At5g16730, WEB family protein At5g16730, chloroplastic, Arabidopsis thaliana [Q9LFE4]

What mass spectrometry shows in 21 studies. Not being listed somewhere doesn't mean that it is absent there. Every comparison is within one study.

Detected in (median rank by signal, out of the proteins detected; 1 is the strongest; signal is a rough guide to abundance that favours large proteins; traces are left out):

• cell suspension culture [no. 780 of 4800 (1 study)]
• leaf epidermis [no. 1300 of 3700 (1 study)]
• whole plant [no. 2100 of 7700 (2 studies, 1700 to 2500)]
• leaf epidermis (Arabidopsis thaliana with Fusarium graminearum) [no. 1400 of 3600 (1 study)]
• cultured cells [no. 1600 of 3500 (3 studies, 890 to 3700)]
• seedling [no. 2100 of 5400 (9 studies, middle half 1400 to 2900)]
• leaf [no. 2400 of 4300 (1 study)]
• root [no. 4700 of 7600 (3 studies, 1400 to 5500)]

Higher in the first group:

• nitrogen starvation vs control with nitrogen — Arabidopsis thaliana Col-0 plants — 3.3× (n=4)
• nitrogen starvation vs control with nitrogen, in atg5 knockout — Arabidopsis thaliana plants — 2.5× (n=4)
• nitrogen starvation vs control with nitrogen, in atg7 knockout — Arabidopsis thaliana plants — 3.2× (n=4)
• nitrogen starvation vs control with nitrogen, in atg8 nine-gene mutant — Arabidopsis thaliana plants — 2.1× (n=4)

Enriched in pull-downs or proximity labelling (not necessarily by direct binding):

• TurboID-YFP-LTI6b pull-down vs no-bait background control, in Col-0 — streptavidin pull-downs from 5-day-old Arabidopsis thaliana whole seedlings — quantified only in Col-0 LTI6b bait (n=3)
• TurboID-YFP-LTI6b pull-down vs untagged Col-0 background — streptavidin pull-downs from biotin-treated Col-0 seedlings expressing TurboID-YFP-LTI6b vs streptavidin pull-downs from biotin-treated Col-0 seedlings without TurboID construct — quantified only in LTI6b in Col-0 (n=3)
• TurboID-YFP-LTI6b pull-down vs untagged rhm1-1 background — streptavidin pull-downs from biotin-treated rhm1-1 mutant seedlings expressing TurboID-YFP-LTI6b vs streptavidin pull-downs from biotin-treated rhm1-1 mutant seedlings without TurboID construct — quantified only in LTI6b in rhm1-1 (n=3)
• TurboID-YFP-REM1.2 vs Col-0 without TurboID, both in control medium — streptavidin pull-downs of biotinylated proteins from five-day-old Arabidopsis thaliana seedlings — quantified only in REM1.2 control (n=3)
• TurboID-YFP-REM1.2 vs Col-0 without TurboID, both in 0.5 M sorbitol for 15 min — streptavidin pull-downs of biotinylated proteins from five-day-old Arabidopsis thaliana seedlings — 250× (n=3)

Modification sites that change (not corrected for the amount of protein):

• K778 ubiquitination (K-ε-GG) (Q9LFE4): dexamethasone (10 µM, 6 h, VND7 induction) vs mock, in VND7-VP16-GR line — 10-day-old Arabidopsis thaliana seedlings — 1.9× higher (n=4)